**110677952 Isocitrate dehydrogenase, Aedes aegypti**

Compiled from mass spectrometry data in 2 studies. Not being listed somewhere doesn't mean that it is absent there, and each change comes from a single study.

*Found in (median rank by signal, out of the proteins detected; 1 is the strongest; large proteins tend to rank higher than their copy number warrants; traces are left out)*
* testis (Aedes aegypti with Wolbachia pipientis); #61 of 2400 (1 study)
* larva; #85 of 860 (1 study)
* adult female; #300 of 450 (1 study)
* embryo (Aedes aegypti with Wolbachia pipientis); #550 of 1000 (1 study)

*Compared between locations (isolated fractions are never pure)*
* early embryo vs testis [Aedes aegypti]: 6x lower (n=3)